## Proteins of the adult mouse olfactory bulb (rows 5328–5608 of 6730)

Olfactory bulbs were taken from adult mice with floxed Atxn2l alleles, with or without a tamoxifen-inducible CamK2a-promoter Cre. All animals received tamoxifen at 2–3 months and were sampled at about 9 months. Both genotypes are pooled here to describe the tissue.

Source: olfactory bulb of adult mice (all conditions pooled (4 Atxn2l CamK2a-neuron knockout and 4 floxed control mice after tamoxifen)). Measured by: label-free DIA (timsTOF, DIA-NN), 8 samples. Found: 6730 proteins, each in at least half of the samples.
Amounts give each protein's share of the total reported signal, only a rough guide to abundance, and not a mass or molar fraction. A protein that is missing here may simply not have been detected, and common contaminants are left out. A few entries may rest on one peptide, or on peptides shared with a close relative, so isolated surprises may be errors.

| rank | gene | matched species | share (ppm) | found in |
| --- | --- | --- | --- | --- |
| 5328 | MMS19 |  | 8.2 | 8/8 |
| 5329 | BAIAP3 |  | 8.2 | 6/8 |
| 5330 | ING1 |  | 8.2 | 8/8 |
| 5331 | TES |  | 8.2 | 8/8 |
| 5332 | PCNX3 |  | 8.2 | 8/8 |
| 5333 | SEMA4C |  | 8.2 | 8/8 |
| 5334 | GRWD1 |  | 8.1 | 8/8 |
| 5335 | DIS3 |  | 8.1 | 8/8 |
| 5336 | PTPRK |  | 8.1 | 8/8 |
| 5337 | KIF1C |  | 8.1 | 8/8 |
| 5338 | NACC2 |  | 8.1 | 8/8 |
| 5339 | C1QBP |  | 8.1 | 8/8 |
| 5340 | MTO1 |  | 8.1 | 7/8 |
| 5341 | SYT9 |  | 8.1 | 8/8 |
| 5342 | MBD3 |  | 8.1 | 8/8 |
| 5343 | EXOSC4 |  | 8.1 | 7/8 |
| 5344 | EHMT1 |  | 8.1 | 8/8 |
| 5345 | CLEC2L |  | 8.1 | 5/8 |
| 5346 | ARHGAP18 |  | 8.1 | 7/8 |
| 5347 | PHACTR3 |  | 8 | 6/8 |
| 5348 | WDTC1 |  | 8 | 8/8 |
| 5349 | AGBL4 |  | 8 | 8/8 |
| 5350 | ATP9B |  | 8 | 8/8 |
| 5351 | RPS6KA4 |  | 8 | 8/8 |
| 5352 | FGFR3 |  | 8 | 8/8 |
| 5353 | PRR12 |  | 8 | 8/8 |
| 5354 | MPHOSPH10 |  | 8 | 8/8 |
| 5355 | CA5B |  | 8 | 8/8 |
| 5356 | FOXJ3 |  | 8 | 8/8 |
| 5357 | GORAB |  | 8 | 8/8 |
| 5358 | FRMPD4 |  | 8 | 8/8 |
| 5359 | KCTD10 |  | 8 | 8/8 |
| 5360 | DCAF5 |  | 8 | 7/8 |
| 5361 | FUT9 |  | 8 | 8/8 |
| 5362 | PDE8A |  | 7.9 | 6/8 |
| 5363 | IPO13 |  | 7.9 | 8/8 |
| 5364 | CSMD2 |  | 7.9 | 8/8 |
| 5365 | POFUT1 |  | 7.9 | 8/8 |
| 5366 | CRHBP |  | 7.9 | 7/8 |
| 5367 | WASHC3 |  | 7.9 | 8/8 |
| 5368 | KANSL3 |  | 7.9 | 8/8 |
| 5369 | ZBTB14 |  | 7.9 | 8/8 |
| 5370 | MBNL1 |  | 7.9 | 8/8 |
| 5371 | B4GAT1 | Drosophila persimilis | 7.9 | 4/8 |
| 5372 | CDH23 |  | 7.9 | 6/8 |
| 5373 | DUSP23 |  | 7.9 | 7/8 |
| 5374 | SCUBE1 |  | 7.9 | 8/8 |
| 5375 | DAPK3 |  | 7.8 | 6/8 |
| 5376 | ANKLE2 |  | 7.8 | 7/8 |
| 5377 | SLC12A4 |  | 7.8 | 8/8 |
| 5378 | SPEG |  | 7.8 | 8/8 |
| 5379 | NDN |  | 7.8 | 8/8 |
| 5380 | GMIP |  | 7.8 | 5/8 |
| 5381 | VRK1 |  | 7.8 | 8/8 |
| 5382 | SUGP1 |  | 7.8 | 8/8 |
| 5383 | EXTL3 |  | 7.8 | 8/8 |
| 5384 | HARS2 |  | 7.8 | 8/8 |
| 5385 | MROH1 |  | 7.8 | 7/8 |
| 5386 | SUDS3 |  | 7.8 | 8/8 |
| 5387 | RRAS |  | 7.8 | 8/8 |
| 5388 | VKORC1L1 |  | 7.8 | 8/8 |
| 5389 | IFT52 |  | 7.8 | 8/8 |
| 5390 | BIN2 |  | 7.8 | 7/8 |
| 5391 | FBXL3 |  | 7.8 | 7/8 |
| 5392 | PRAG1 |  | 7.8 | 8/8 |
| 5393 | IL1RAP |  | 7.8 | 8/8 |
| 5394 | POLR2K |  | 7.7 | 7/8 |
| 5395 | ARHGAP10 |  | 7.7 | 8/8 |
| 5396 | GCSH |  | 7.7 | 7/8 |
| 5397 | GTF2E1 |  | 7.7 | 8/8 |
| 5398 | FLCN |  | 7.7 | 8/8 |
| 5399 | ATF7IP |  | 7.7 | 8/8 |
| 5400 | RNF112 |  | 7.7 | 8/8 |
| 5401 | SPEN |  | 7.7 | 8/8 |
| 5402 | MTA3 |  | 7.7 | 8/8 |
| 5403 | MANEAL |  | 7.7 | 7/8 |
| 5404 | NFXL1 |  | 7.7 | 7/8 |
| 5405 | ESYT2 |  | 7.7 | 8/8 |
| 5406 | STX17 |  | 7.7 | 8/8 |
| 5407 | CHRM3 |  | 7.7 | 7/8 |
| 5408 | UBA52 |  | 7.7 | 7/8 |
| 5409 | HM13 |  | 7.7 | 6/8 |
| 5410 | GABRA4 |  | 7.7 | 8/8 |
| 5411 | GPX7 |  | 7.6 | 7/8 |
| 5412 | PCDH8 |  | 7.6 | 8/8 |
| 5413 | ANKRD50 |  | 7.6 | 8/8 |
| 5414 | VANGL2 |  | 7.6 | 8/8 |
| 5415 | RBM7 |  | 7.6 | 8/8 |
| 5416 | COQ5 |  | 7.6 | 8/8 |
| 5417 | MED16 |  | 7.6 | 8/8 |
| 5418 | SSBP3 |  | 7.6 | 7/8 |
| 5419 | SEL1L |  | 7.6 | 8/8 |
| 5420 | CRYBG3 |  | 7.6 | 7/8 |
| 5421 | ATG101 |  | 7.6 | 8/8 |
| 5422 | EIF2B5 |  | 7.6 | 5/8 |
| 5423 | SLAIN2 |  | 7.6 | 6/8 |
| 5424 | VAV3 |  | 7.6 | 8/8 |
| 5425 | ELOA |  | 7.5 | 7/8 |
| 5426 | EOMES |  | 7.5 | 7/8 |
| 5427 | ACAP3 |  | 7.5 | 8/8 |
| 5428 | ANAPC13 |  | 7.5 | 8/8 |
| 5429 | B3GAT3 | Parmotrema perforatum | 7.5 | 5/8 |
| 5430 | ATG2A |  | 7.5 | 6/8 |
| 5431 | KCNH4 |  | 7.5 | 8/8 |
| 5432 | RBM15B |  | 7.5 | 8/8 |
| 5433 | JMJD6 |  | 7.5 | 8/8 |
| 5434 | RSPH9 |  | 7.5 | 8/8 |
| 5435 | MARS2 |  | 7.5 | 8/8 |
| 5436 | EGR3 |  | 7.5 | 6/8 |
| 5437 | SPATS2L |  | 7.5 | 8/8 |
| 5438 | CLPTM1L |  | 7.5 | 8/8 |
| 5439 | TSPAN15 |  | 7.5 | 6/8 |
| 5440 | KLF13 |  | 7.5 | 8/8 |
| 5441 | YIPF3 |  | 7.5 | 8/8 |
| 5442 | TRIM47 |  | 7.5 | 6/8 |
| 5443 | PPP1R37 |  | 7.4 | 8/8 |
| 5444 | EPHA2 |  | 7.4 | 6/8 |
| 5445 | ZMAT3 |  | 7.4 | 8/8 |
| 5446 | BMAL1 |  | 7.4 | 8/8 |
| 5447 | STK3 |  | 7.4 | 8/8 |
| 5448 | EIF2A |  | 7.4 | 8/8 |
| 5449 | TXLNG |  | 7.4 | 8/8 |
| 5450 | SFRP1 |  | 7.4 | 5/8 |
| 5451 | NFIX |  | 7.4 | 8/8 |
| 5452 | RBMS1 |  | 7.4 | 7/8 |
| 5453 | NPY |  | 7.4 | 7/8 |
| 5454 | CIAO2A |  | 7.4 | 6/8 |
| 5455 | ZCCHC8 |  | 7.4 | 8/8 |
| 5456 | LRP4 |  | 7.4 | 8/8 |
| 5457 | DYRK1B |  | 7.4 | 8/8 |
| 5458 | PTGFRN |  | 7.4 | 8/8 |
| 5459 | SLC25A29 |  | 7.3 | 8/8 |
| 5460 | GRIK5 |  | 7.3 | 8/8 |
| 5461 | PDE4DIP |  | 7.3 | 8/8 |
| 5462 | RTF2 |  | 7.3 | 7/8 |
| 5463 | GRB10 |  | 7.3 | 8/8 |
| 5464 | CD99L2 |  | 7.3 | 7/8 |
| 5465 | COMTD1 |  | 7.3 | 5/8 |
| 5466 | ABCD2 |  | 7.3 | 8/8 |
| 5467 | CA10 |  | 7.3 | 8/8 |
| 5468 | COG2 |  | 7.3 | 8/8 |
| 5469 | KCNK2 |  | 7.3 | 8/8 |
| 5470 | RNF121 |  | 7.3 | 8/8 |
| 5471 | NCOA3 |  | 7.3 | 7/8 |
| 5472 | FHIP2A |  | 7.3 | 8/8 |
| 5473 | EMC4 |  | 7.3 | 8/8 |
| 5474 | MEF2C |  | 7.3 | 8/8 |
| 5475 | MAST3 |  | 7.3 | 8/8 |
| 5476 | POLR3F |  | 7.3 | 8/8 |
| 5477 | DHCR7 |  | 7.3 | 8/8 |
| 5478 | NANOS1 |  | 7.3 | 8/8 |
| 5479 | CKMT2 |  | 7.3 | 7/8 |
| 5480 | CEP152 |  | 7.3 | 4/8 |
| 5481 | STX18 |  | 7.3 | 8/8 |
| 5482 | DNAJC28 |  | 7.3 | 8/8 |
| 5483 | FAM13C |  | 7.3 | 6/8 |
| 5484 | DPF3 |  | 7.3 | 8/8 |
| 5485 | CLIP4 |  | 7.2 | 8/8 |
| 5486 | FOLH1 |  | 7.2 | 7/8 |
| 5487 | DUSP10 |  | 7.2 | 7/8 |
| 5488 | MSRB3 |  | 7.2 | 8/8 |
| 5489 | UQCC1 |  | 7.2 | 7/8 |
| 5490 | KCNIP1 |  | 7.2 | 8/8 |
| 5491 | C12orf29 |  | 7.2 | 6/8 |
| 5492 | BNIP2 |  | 7.2 | 4/8 |
| 5493 | RPUSD4 |  | 7.2 | 8/8 |
| 5494 | ETV1 |  | 7.2 | 5/8 |
| 5495 | PATJ |  | 7.2 | 8/8 |
| 5496 | GEMIN8 |  | 7.2 | 7/8 |
| 5497 | MAP3K2 |  | 7.2 | 8/8 |
| 5498 | GRAMD1A |  | 7.2 | 8/8 |
| 5499 | ARX |  | 7.2 | 8/8 |
| 5500 | B3GLCT |  | 7.2 | 8/8 |
| 5501 | KLHL7 |  | 7.2 | 8/8 |
| 5502 | NUAK1 |  | 7.2 | 6/8 |
| 5503 | STAC2 |  | 7.2 | 8/8 |
| 5504 | WIPI1 |  | 7.2 | 6/8 |
| 5505 | COX7A2L |  | 7.2 | 5/8 |
| 5506 | TBC1D19 |  | 7.2 | 8/8 |
| 5507 | NECTIN3 |  | 7.1 | 8/8 |
| 5508 | GRID2 |  | 7.1 | 7/8 |
| 5509 | SPG21 |  | 7.1 | 7/8 |
| 5510 | TKFC |  | 7.1 | 8/8 |
| 5511 | CHD8 |  | 7.1 | 8/8 |
| 5512 | WIZ |  | 7.1 | 8/8 |
| 5513 | CDKAL1 |  | 7.1 | 8/8 |
| 5514 | COG1 |  | 7.1 | 8/8 |
| 5515 | ABCA8 |  | 7.1 | 8/8 |
| 5516 | ITGB3 |  | 7.1 | 8/8 |
| 5517 | KIF13A |  | 7.1 | 8/8 |
| 5518 | TAF10 |  | 7.1 | 8/8 |
| 5519 | COL4A6 |  | 7.1 | 8/8 |
| 5520 | TK2 |  | 7.1 | 7/8 |
| 5521 | COMMD5 |  | 7.1 | 8/8 |
| 5522 | SNX29 |  | 7.1 | 8/8 |
| 5523 | JPH1 |  | 7.1 | 8/8 |
| 5524 | COCH |  | 7.1 | 8/8 |
| 5525 | ZFYVE28 |  | 7 | 8/8 |
| 5526 | PARG |  | 7 | 8/8 |
| 5527 | DOP1A |  | 7 | 8/8 |
| 5528 | CACNA1D |  | 7 | 8/8 |
| 5529 | SHISA6 |  | 7 | 7/8 |
| 5530 | DDX41 |  | 7 | 8/8 |
| 5531 | MED27 |  | 7 | 8/8 |
| 5532 | CACUL1 |  | 7 | 8/8 |
| 5533 | UHRF2 |  | 7 | 8/8 |
| 5534 | GAB2 |  | 7 | 8/8 |
| 5535 | HTATIP2 |  | 7 | 6/8 |
| 5536 | PLEKHA7 |  | 7 | 8/8 |
| 5537 | BCCIP |  | 7 | 7/8 |
| 5538 | NUP50 |  | 7 | 7/8 |
| 5539 | ZSCAN26 |  | 7 | 7/8 |
| 5540 | TGFBRAP1 |  | 7 | 8/8 |
| 5541 | EP400 |  | 7 | 8/8 |
| 5542 | POLR1D |  | 7 | 7/8 |
| 5543 | SETDB1 |  | 7 | 8/8 |
| 5544 | LMLN |  | 7 | 8/8 |
| 5545 | SMNDC1 |  | 6.9 | 8/8 |
| 5546 | KCTD13 |  | 6.9 | 8/8 |
| 5547 | ZNF800 |  | 6.9 | 8/8 |
| 5548 | RNASE4 |  | 6.9 | 8/8 |
| 5549 | LRCH3 |  | 6.9 | 8/8 |
| 5550 | DHTKD1 |  | 6.9 | 8/8 |
| 5551 | MYT1L |  | 6.9 | 8/8 |
| 5552 | MCMBP |  | 6.9 | 8/8 |
| 5553 | PON3 |  | 6.9 | 8/8 |
| 5554 | ERCC4 |  | 6.9 | 8/8 |
| 5555 | FUT11 |  | 6.9 | 8/8 |
| 5556 | INTS4 |  | 6.9 | 8/8 |
| 5557 | NEURL4 |  | 6.9 | 8/8 |
| 5558 | SHC2 |  | 6.9 | 8/8 |
| 5559 | PRPF18 |  | 6.9 | 8/8 |
| 5560 | EPC2 |  | 6.9 | 8/8 |
| 5561 | MYO1E |  | 6.9 | 8/8 |
| 5562 | IGHV1-45 |  | 6.9 | 8/8 |
| 5563 | C1orf52 |  | 6.9 | 8/8 |
| 5564 | TADA3 |  | 6.9 | 8/8 |
| 5565 | SULT1C4 |  | 6.9 | 6/8 |
| 5566 | SLIT1 |  | 6.9 | 8/8 |
| 5567 | ZCRB1 |  | 6.9 | 8/8 |
| 5568 | CDH22 |  | 6.9 | 8/8 |
| 5569 | PRKAG2 |  | 6.8 | 8/8 |
| 5570 | NXPH3 |  | 6.8 | 8/8 |
| 5571 | ACTL6A |  | 6.8 | 8/8 |
| 5572 | MYOF |  | 6.8 | 8/8 |
| 5573 | KCNT2 |  | 6.8 | 8/8 |
| 5574 | SMG6 |  | 6.8 | 8/8 |
| 5575 | CPNE9 |  | 6.8 | 8/8 |
| 5576 | EFHD1 |  | 6.8 | 8/8 |
| 5577 | HMBOX1 |  | 6.8 | 8/8 |
| 5578 | SLC30A5 |  | 6.8 | 7/8 |
| 5579 | CNIH1 |  | 6.8 | 7/8 |
| 5580 | INTS11 |  | 6.8 | 8/8 |
| 5581 | CELF6 |  | 6.8 | 8/8 |
| 5582 | SPCS3 |  | 6.8 | 8/8 |
| 5583 | SMG8 |  | 6.8 | 8/8 |
| 5584 | ESRRG |  | 6.8 | 8/8 |
| 5585 | PAX6 |  | 6.8 | 7/8 |
| 5586 | PPDPF |  | 6.8 | 8/8 |
| 5587 | KDM5B |  | 6.8 | 8/8 |
| 5588 | ABRACL |  | 6.8 | 5/8 |
| 5589 | DHX57 |  | 6.8 | 8/8 |
| 5590 | FBXL2 |  | 6.8 | 6/8 |
| 5591 | SVIL |  | 6.8 | 8/8 |
| 5592 | CAAP1 |  | 6.7 | 8/8 |
| 5593 | CNNM4 |  | 6.7 | 8/8 |
| 5594 | ID4 |  | 6.7 | 7/8 |
| 5595 | C1orf50 |  | 6.7 | 8/8 |
| 5596 | GOLPH3L |  | 6.7 | 8/8 |
| 5597 | GIGYF1 |  | 6.7 | 5/8 |
| 5598 | GALE |  | 6.7 | 6/8 |
| 5599 | PDLIM3 |  | 6.7 | 8/8 |
| 5600 | LMTK2 |  | 6.7 | 8/8 |
| 5601 | LTN1 |  | 6.7 | 8/8 |
| 5602 | TSHZ1 |  | 6.7 | 7/8 |
| 5603 | PTPN12 |  | 6.7 | 8/8 |
| 5604 | SLC6A7 |  | 6.7 | 7/8 |
| 5605 | SYNM |  | 6.7 | 6/8 |
| 5606 | PDZD2 |  | 6.7 | 8/8 |
| 5607 | RIN2 |  | 6.7 | 7/8 |
| 5608 | TNS2 |  | 6.7 | 8/8 |